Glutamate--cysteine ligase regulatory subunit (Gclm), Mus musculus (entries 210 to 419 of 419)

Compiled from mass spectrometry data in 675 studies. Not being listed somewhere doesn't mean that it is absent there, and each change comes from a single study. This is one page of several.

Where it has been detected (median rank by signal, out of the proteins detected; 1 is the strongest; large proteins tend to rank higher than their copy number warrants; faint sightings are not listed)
• alveolar macrophages — #2000 of 4000 (1 study)
• fibroblasts — #2500 of 6400 (2 studies, 2300 to 2700)
• brain endothelial cells — #2300 of 5500 (3 studies, 2200 to 2800)
• CD4+ T cells — #2600 of 7100 (7 studies, 1800 to 3400)
• left atrium — #2300 of 5300 (2 studies, 1400 to 3100)
• retinal progenitor cells — #2200 of 4700 (1 study)
• saliva — #1700 of 2700 (1 study)
• skeletal muscle — #2000 of 3800 (7 studies, 1500 to 3700)
• Purkinje cells — #1600 of 2600 (1 study)
• thalamus — #3000 of 8800 (1 study)
• NCU10K cells — #2000 of 3600 (1 study)
• spinal cord stem cell cultures — #2300 of 4900 (1 study)
• Paneth cells — #2200 of 4600 (1 study)
• bone marrow inflammatory monocytes — #2700 of 6700 (1 study)
• corpus callosum — #2400 of 5100 (2 studies, 2000 to 2800)
• neural retina — #2600 of 6200 (2 studies, 2500 to 2700)
• left ventricle — #2300 of 4800 (5 studies, 1200 to 2600)
• forepaw — #2000 of 3500 (1 study)
• fetal liver HSPCs — #2000 of 3800 (1 study)
• cytotoxic T cells — #2700 of 6600 (5 studies, 2200 to 3000)
• cerebrospinal fluid — #1800 of 2800 (1 study)
• bone marrow-derived dendritic cells (Mus musculus with Murine coronavirus) — #1700 of 2600 (1 study)
• cardiomyocytes — #2600 of 5800 (2 studies, 1700 to 3500)
• right ventricle — #2400 of 4800 (4 studies, 1000 to 3200)
• Paneth cells (Mus musculus with Salmonella enterica) — #2300 of 4600 (1 study)
• natural killer cells — #2400 of 4600 (2 studies, 2300 to 2400)
• back skin — #2100 of 3600 (1 study)
• prefrontal cortex — #2700 of 5600 (4 studies, 2300 to 2700)
• mIMCD-3 cells — #2400 of 4700 (1 study)
• gastrocnemius muscle — #2300 of 4100 (3 studies, 1800 to 2300)
• lymph node fibroblastic reticular cells — #1900 of 2800 (1 study)
• peritoneal macrophages — #3000 of 6800 (1 study)
• nucleus pulposus — #2400 of 4300 (1 study)
• ovary — #3100 of 6900 (2 studies, 2800 to 3400)
• skin fibroblasts — #2700 of 5400 (1 study)
• small intestine — #2900 of 6000 (2 studies, 2700 to 3000)
• cortical thymic epithelial cells — #2000 of 2900 (1 study)
• liver-recruited macrophages — #2500 of 4600 (1 study)
• circle of Willis — #2400 of 4000 (1 study)
• γδT17 cells — #2900 of 6100 (1 study)
• granulosa cells — #2100 of 3200 (1 study)
• mast cells — #3100 of 6600 (1 study)
• lymph node T cells — #3300 of 7000 (1 study)
• hippocampal CA pyramidal cell layer — #2400 of 3800 (1 study)
• posterior presomitic mesoderm — #3400 of 7400 (1 study)
• bone marrow monocytes — #2500 of 4100 (1 study)
• peritoneal exudate cells — #2700 of 4700 (1 study)
• cardiac outflow tract — #3200 of 6200 (1 study)
• submandibular gland — #2500 of 3600 (1 study)
• sublingual gland — #2600 of 3900 (1 study)
• C2C12 myotubes — #2500 of 3800 (3 studies, 1700 to 4900)
• T-cell blasts — #2700 of 4100 (1 study)
• induced regulatory T cells — #2600 of 3800 (1 study)
• anterior presomitic mesoderm — #3700 of 7500 (1 study)
• somites — #3800 of 7500 (1 study)
• peritoneal mast cells — #3100 of 4700 (1 study)
• embryo head — #3900 of 7400 (1 study)
• primary neurons — #4500 of 9200 (1 study)
• Th2 cells — #4000 of 7200 (2 studies, 3600 to 4500)
• B cells — #3900 of 6800 (2 studies, 3100 to 4700)
• Th17 cells — #3700 of 6000 (1 study)
• activated splenocytes — #3400 of 5000 (1 study)
• ML-1 cells — #4000 of 7000 (1 study)
• AML cells — #3700 of 5600 (1 study)
• kidney glomerulus — #4600 of 8800 (1 study)
• spleen B cells — #3900 of 5900 (2 studies, 3600 to 4100)
• head — #4000 of 5800 (1 study)
• colon epithelium (Mus musculus with Citrobacter rodentium) — #4200 of 6300 (1 study)

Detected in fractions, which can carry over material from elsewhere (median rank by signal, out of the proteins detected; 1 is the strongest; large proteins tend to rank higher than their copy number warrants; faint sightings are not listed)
• brain endothelial cells, extracellular vesicles — #380 of 4900 (1 study)
• astrocytes, culture medium — #400 of 3400 (1 study)
• kidney, nuclear extract — #610 of 7200 (1 study)
• mesothelial cells, cytosol — #520 of 4200 (1 study)
• iKras PDAC cells, OOPS organic phase — #460 of 2600 (1 study)
• iKras PDAC cells, RNA-bound proteins (OOPS interface) — #420 of 2200 (1 study)
• bone marrow-derived macrophages, culture medium — #320 of 1200 (1 study)
• liver, cytoplasm — #770 of 6600 (1 study)
• hepatocytes, culture medium — #380 of 1400 (1 study)
• liver, nuclear extract — #880 of 6500 (1 study)
• small intestinal epithelial cells, cytosol — #870 of 4900 (1 study)
• cancer-associated fibroblasts, culture medium — #730 of 3400 (1 study)
• gonadal white adipocytes, culture medium — #1100 of 6900 (1 study)
• brain microvessels, microvascular fragments — #1300 of 9100 (1 study)
• C2C12 cells, cytoplasm — #1200 of 6900 (1 study)
• liver, membranes — #880 of 3500 (1 study)
• liver, post-nuclear supernatant — #940 of 3800 (1 study)
• stem cells, chromatin — #1100 of 4300 (1 study)
• lung, nuclear extract — #1400 of 7400 (1 study)
• bone marrow, cytoplasm — #1400 of 7300 (1 study)
• bone marrow neutrophils, neutrophil extracellular traps — #1100 of 4600 (1 study)
• cortical neuron neurites, neurites — #1300 of 4500 (1 study)
• bone marrow, membranes — #2200 of 8900 (1 study)
• hippocampus, cytosol — #2000 of 7800 (1 study)
• embryonic stem cells, chromatin — #2300 of 7900 (1 study)
• cerebral cortex, cytosol — #2400 of 8200 (1 study)

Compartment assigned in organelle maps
• cytosol — E14TG2a cells
• cytoplasm — liver

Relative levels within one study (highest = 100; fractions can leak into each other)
• kidney 100, liver 71, brain 25
• kidney 100, lung 76, spleen 62, thymus 39
• cultured microglia 100, BV-2 cells 19, microglia 5
• kidney 100, liver 89, brain 32
• bone marrow 100, spleen 93, liver 86, kidney 71, down to small intestine 16
• dorsal spinal cord 100, sciatic nerve 93, dorsal root ganglion 85, paw skin 35
• fractions of neural stem cells: cytosol 100, whole 57, nucleus 12
• fractions of 4T1 cells: small extracellular vesicles 100, blebbisomes 92, large extracellular vesicles 77, 2800 g pellet 36, down to motile vesicles 20

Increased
• activated vs naive, in primary B cells from mouse lymph nodes: 4.4× (n=3)
• LPS and IL-4 (24 h) vs naive, in CD19+ B cells sorted from lymph nodes of adult C57BL/6 mice: 2.9× (n=3)
• anti-CD40 + IL-4 (40 h) vs naive, in B cells purified from lymph nodes of adult C57BL/6 mice: 2.1× (n=3)
• anti-IgM (40 h) vs naive, in B cells purified from lymph nodes of adult C57BL/6 mice: 2.6× (n=3)
• anti-IgM + anti-CD40 (40 h) vs naive, in B cells purified from lymph nodes of adult C57BL/6 mice: 3× (n=3)
• anti-IgM + anti-CD40 + IL-4 (40 h) vs naive, in B cells purified from lymph nodes of adult C57BL/6 mice: 3.3× (n=3)
• anti-IgM + IL-4 (40 h) vs naive, in B cells purified from lymph nodes of adult C57BL/6 mice: 3× (n=3)
• chronic inflammation vs control, in CD11b-low precursors, in Ly6C-high CD11b-low monocytes (homeostatic osteoclast precursors) sorted from bone marrow of mice: 1.8× (n=4)
• Candida albicans infection (5 days) vs PBS injection, in flow-sorted bone marrow neutrophils of adult mice: 1.6× (n=3)
• 4 weeks vs 1 week of age, in brain of C57BL/6J mice: 1.7× (n=9)
• Lonp1 siRNA knockdown (48 h) vs non-targeting siRNA, in immortalized mouse embryonic fibroblasts: 1.6× (n=3)
• Clpp knockout plus Lonp1 knockdown vs control, in immortalized mouse embryonic fibroblasts: 1.8× (n=3)
• 48 h of epiblast-like cell induction vs untreated, in mouse embryonic stem cells (E14TG2a) differentiated towards epiblast-like cells: 2.5× (n=4)
• 72 h of epiblast-like cell induction vs untreated, in mouse embryonic stem cells (E14TG2a) differentiated towards epiblast-like cells: 2.3× (n=4)
• 8 weeks high-fat diet vs 8 weeks regular chow, in epididymal visceral white adipose tissue of mice: 4.2× (n=5)
• 4 weeks high-fat diet then 4 weeks chow vs 8 weeks regular chow, in epididymal visceral white adipose tissue of mice: 7.8× (n=5)
• 48 h vs 0 h, in mouse embryonic stem cell-derived gastruloids: 1.7× (n=3)
• 72 h vs 0 h, in mouse embryonic stem cell-derived gastruloids: 2× (n=3)
• medium from Atg7 knockout adipocytes vs medium from wild type adipocytes, both on high-fat diet, in medium conditioned for 24 h by gonadal white adipose tissue adipocytes from high-fat-diet-fed mice: 3.7× (n=4)
• Bud23 knockout (Mck-Cre) vs Cre-negative littermate control, in hearts of 26-day-old Bud23 fl/fl mice: quantified only in Bud23 knockout (n=3)
• heterozygous Chchd10 mutant knock-in vs wild type, in heart tissue of mice: 2× (n=4)
• 6-AN/Cys@ZIF-8 (24 h) vs untreated, in mouse Hepa1-6 hepatoma cells: 2.4× (n=4)
• hypoxia (10% O2) 24 h vs normoxia, in mouse HL-1 cardiomyocyte cells: 3.3× (n=3)
• hypoxia (10% O2) 48 h vs normoxia, in mouse HL-1 cardiomyocyte cells: 2.5× (n=3)
• day 4 neutrophils vs day 0 progenitors, control cells, in neutrophils differentiated from mouse Hoxb8 cells for 4 days vs mouse Hoxb8 cell-derived progenitors, before differentiation: 6.5× (n=3)
• LPS (24 h) vs untreated, in wild type cells, in immortalized adult-derived mouse microglial (IMG) cells: 2.2× (n=3)
• LPS (24 h) vs untreated, in Kdm5b knockout cells, in immortalized adult-derived mouse microglial (IMG) cells: 2.2× (n=3)
• Pam3CSK4 (100 ng/mL, 6 h) vs untreated, in immortalized bone-marrow-derived macrophages from mice: 2× (n=3)
• extracellular Kdo2-lipid A (1 ng/mL, 24 h) vs untreated, in immortalized bone-marrow-derived macrophages from mice: 2× (n=3)
• transfected Kdo2-lipid A (1 ng/mL, 24 h) vs untreated, in immortalized bone-marrow-derived macrophages from mice: 1.9× (n=3)
• Pam3CSK4 priming then transfected Kdo2-lipid A vs untreated, in immortalized bone-marrow-derived macrophages from mice: 2.4× (n=3)
• Pam3CSK4 priming then transfected lipid IVa vs untreated, in immortalized bone-marrow-derived macrophages from mice: 1.7× (n=3)
• Keap1 knockdown vs wild type, in mitochondria-enriched fractions from early-passage intestinal organoids of C57BL/6 mice: 4.5× (n=3)
• differentiated enterocyte-like state (Wnt inhibition with IWP-2) vs crypt-like state (Wnt stimulation with CHIR99021), in mini-gut organoids grown from mouse Lgr5+ intestinal stem cells in Matrigel: 2.1× (n=3)
• differentiated (Wnt inhibition, IWP-2) vs crypt-like (Wnt stimulation, CHIR99021), in mini-gut organoids grown in Matrigel from mouse Lgr5+ intestinal stem cells: 2.1× (n=3)
• Mycobacterium tuberculosis infection (MOI 5, 24 h) vs uninfected, in J774.2 mouse macrophage cells: 1.6× (n=3)
• 4 weeks vs 1 week of age, in kidney of C57BL/6J mice: 2× (n=10)
• ethanol vs untreated, in wild-type cells, in mouse kidney medullary (KM) cells: 2.8× (n=3)
• ethanol vs untreated, in Bbs4 knockout cells, in mouse kidney medullary (KM) cells: 3.2× (n=3)
• postnatal day 30 vs postnatal day 1, wild type, in whole lenses of postnatal day 30 C57BL/6J mice vs whole lenses of postnatal day 1 C57BL/6J mice: 1.4× (n=3)
• hepatocyte-specific HyD-LIR-Venus expression (Alb-Cre) vs HyD-LIR flox/flox control without Cre, in livers of 5-week-old HyD-LIR flox/flox mice: 2.3×
• NPLC0393 vs no NPLC0393, both with CCl4, in liver of male C57BL/6 mice: 1.6× (n=3)
• hepatocyte-specific Atg7 knockout vs control, in cytoplasmic fraction of livers from 3-month-old C57BL/6 mice: 2.3×
• Neisseria OMVs (50 µg/mL, 24 h) vs PBS, in mouse macrophages in culture: 1.7× (n=3)
• tirapazamine-resistant subline (kept in 5 µM tirapazamine) vs parental line, in mouse MH22a hepatoma cells: 1.3× (n=3)
• monocytic MDSC vs TAM, in purified monocytic myeloid-derived suppressor cells differentiated ex vivo from bone marrow of C57BL/6 mice vs ex vivo differentiated bone marrow-derived myeloid cells of C57BL/6 mice cultured in B16F0-MCSF conditioned medium: 1.7× (n=3)
• Mettl9 knockout vs wild type, in neural stem cells differentiated in culture from mouse E14 embryonic stem cells: 2× (n=3)
• valinomycin vs vehicle, in mouse NIH-3T3 fibroblasts: 2.4× (n=3)
• 24 h 2D culture of primary hepatocytes vs whole liver, in primary hepatocytes isolated from liver of adult male C57BL/6NTac mice and 2D-cultured vs liver of adult male C57BL/6NTac mice: 2.3× (n=8)
• DMXAA (4 h) vs DMSO, in serum-free conditioned medium of mouse RAW264.7 macrophage cells: 1.7× (n=3)
• high-fat diet, L-NAME and chronic hypoxia vs standard chow diet, in right ventricle of adult mice: 1.9× (n=4)
• chronic hypoxia vs standard chow diet (normoxia), in right ventricle of adult mice: 1.6× (n=4)
• 14-week-old vs 4-week-old females, in sciatic nerve of C57BL/6J mice: 1.5× (n=3)
• cold (5 °C) vs thermoneutral (30 °C), 3 weeks, in subcutaneous white adipose tissue of male C57BL/6J mice: 1.6× (n=5)
• corneal abrasion (18 h) vs basal, in Pax6+/+ mice, in tears of adult female mice: 1.8× (n=5)

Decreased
• high-fat diet vs regular chow diet, 3 months, in aorta of Ldlr-deficient mice: 2.2× (n=4)
• blastocyst vs full-grown oocyte, in blastocysts from C57BL/6J female x PWK/PhJ male mice, cultured in vitro from 8-cell embryos vs full-grown oocytes of C57BL/6J female mice: 4.1× (n=2)
• neonatal vs normal-hearing adult, in cochleae of male BALB/c mice vs cochleae of adult male BALB/c mice: 2.6× (n=3)
• DSS colitis day 80 vs healthy, in decellularized extracellular matrix of colon from mice: 4.2× (n=5)
• wild-type C. rodentium-attached cells (6 dpi) vs uninfected, in EpCAM+ colonic epithelial cells sorted from distal colon of C57BL/6 mice: 1.9× (n=3)
• CRM12 C. rodentium-attached cells (6 dpi) vs uninfected, in EpCAM+ colonic epithelial cells sorted from distal colon of C57BL/6 mice: 2× (n=3)
• C. rodentium-attached vs non-attached cells, CRM12 infection at 6 dpi, in EpCAM+ colonic epithelial cells sorted from distal colon of C57BL/6 mice: 1.6× (n=3)
• ZNG1 mutant vs wild type, both with Beng50, in cultured mouse cells with mutant ZNG1 vs cultured mouse cells with wild-type ZNG1: 1.7× (n=4)
• 2i + LIF medium vs serum + LIF medium, in 46C mouse embryonic stem cells: 1.8× (n=2)
• 120 h vs 0 h, in mouse embryonic stem cell-derived gastruloids: 2× (n=3)
• 96 h vs 0 h, in mouse embryonic stem cell-derived gastruloids: 1.9× (n=3)
• Kras G12D induction (doxycycline 24 h) vs uninduced, in RNA-crosslinked protein interface fraction (OOPS) of mouse iKras pancreatic ductal adenocarcinoma cells: 1.9× (n=6)
• Kras G12D induction (doxycycline 24 h) vs uninduced, in organic phase (non-RNA-bound) protein fraction (OOPS) of mouse iKras pancreatic ductal adenocarcinoma cells: 1.6× (n=8)
• extracellular lipid IVa vs extracellular Kdo2-lipid A (1 ng/mL, 24 h), in immortalized bone-marrow-derived macrophages from mice: 1.9× (n=3)
• LPS (6 h) vs untreated, in immortalized mouse macrophages (wild type): 1.9× (n=3)
• LPS (6 h) vs untreated, in MARCKS knockout cells, in immortalized mouse macrophages with CRISPR MARCKS knockout: 1.7× (n=3)
• high-fat diet-induced obesity vs chow-fed control, in inguinal white adipose tissue of adult male C57BL/6J mice: 1.7× (n=5)
• unilateral ureteral obstruction vs sham operation, in kidney of adult mice: 3.6× (n=5)
• CCl4 vs olive oil control, in liver of male C57BL/6 mice: 1.4× (n=3)
• MYC-driven hepatocellular carcinoma (MYC on) vs normal liver (MYC off), in liver of LAP-tTA/tetO-MYC mice: 6.6× (n=9)
• liver-specific Lonp1 knockout vs wild type, in liver of mice: 1.7× (n=3)
• p62 S351A knock-in vs p62 wild type, both with hepatocyte Atg7 knockout, in cytoplasmic fraction of livers from 3-month-old C57BL/6 mice: 1.9×
• p62 T352A knock-in vs p62 wild type, both with hepatocyte Atg7 knockout, in cytoplasmic fraction of livers from 3-month-old C57BL/6 mice: 2.2×
• 32 °C vs 37 °C, both in 350 mOsm/l medium, in quiescent primary lung fibroblasts from mice, grown to confluence in culture: 1.4× (n=2)
• IgE and IL-4 vs untreated, in cultured primary mouse mast cells: 1.6× (n=4)
• valinomycin with oleic acid vs valinomycin alone, in mouse NIH-3T3 fibroblasts: 2.1× (n=3)
• cycloheximide vs control, in mouse NIH/3T3 fibroblasts: 1.7× (n=4)

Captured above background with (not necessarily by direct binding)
• EU-labelled vs no-EU control, 6 h of NANOG degradation, in EU-RNA click-chemistry pull-downs from mouse embryonic stem cells: 7.5× (n=3)
• TMEM192-3xHA anti-HA LysoIP vs untagged background, cells without human APOE, in anti-HA lysosome immunoprecipitates from mouse Neuro-2a neuroblastoma cells: 6.7× (n=3)
• TMEM192-3xHA anti-HA LysoIP vs untagged background, cells expressing human APOE3, in anti-HA lysosome immunoprecipitates from mouse Neuro-2a neuroblastoma cells: 11× (n=3)

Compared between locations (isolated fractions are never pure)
• MoVes vs small EVs, in extracellular vesicles from mouse 4T1 breast cancer cells: 4.2× lower (n=3)
• MoVes vs large EVs, in extracellular vesicles from mouse 4T1 breast cancer cells: 4.2× lower (n=3)
• nuclear extract vs cytosolic fraction, in fractions of E14 mouse embryonic stem cells: 4.3× lower (n=2)
• BFP-positive vs reporter-negative cells, in FACS-sorted cells from mouse embryonic stem cell-derived gastruloids: 2.7× higher (n=3)
• villi vs crypts, both pair-fed, in Mus musculus: 1.7× higher (n=7)
• kidney vs brain, in Mus musculus: 4× higher (n=2)
• kidney vs brain, in Mus musculus: 3.1× higher (n=2)
• kidney vs liver, ZT4, in Mus musculus nuclear extract: 1.6× higher (n=3)
• kidney vs liver, ZT7, in Mus musculus nuclear extract: 2× higher (n=3)
• left atrium vs left ventricle, in heart tissue of mice: 1.9× higher (n=3)
• liver vs brain, in Mus musculus: 2.9× higher (n=2)
• liver vs brain, in Mus musculus: 2.7× higher (n=2)
• lung vs liver, ZT10, in Mus musculus nuclear extract: 2.8× lower (n=3)
• nucleus vs whole cell input, in mouse neural stem cells: 4.8× lower (n=4)
• nucleus vs cytosol, in mouse neural stem cells: 8.6× lower (n=4)
• thymus vs spleen, in Mus musculus: 1.8× lower (n=3)

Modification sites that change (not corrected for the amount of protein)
• S37 phosphorylation (O09172): 32 °C vs 37 °C, both in 350 mOsm/l medium, in quiescent primary lung fibroblasts from mice, grown to confluence in culture: 1.5× lower (n=2)
• S59 phosphorylation (O09172): 4OHT induction of cRAF-ErT2 (2 h) vs non-induced, both with DMSO, in Erk1-knockout, Erk2-null mouse embryonic stem cells expressing analogue-sensitive Erk2 Q103A and inducible cRAF-ErT2: 2.4× higher (n=3)
• S59 phosphorylation (O09172): 1-NM-PP1 vs DMSO pretreatment, both with 4OHT induction, in Erk1-knockout, Erk2-null mouse embryonic stem cells expressing analogue-sensitive Erk2 Q103A and inducible cRAF-ErT2: 2.3× lower (n=3)
• S59 phosphorylation (O09172): 450 mOsm/l medium vs 350 mOsm/l control, both at 37 °C, in quiescent primary lung fibroblasts from mice, grown to confluence in culture: 1.4× lower (n=2)
• S59 phosphorylation (O09172): 32 °C vs 37 °C, both in 350 mOsm/l medium, in quiescent primary lung fibroblasts from mice, grown to confluence in culture: 2.1× lower (n=2)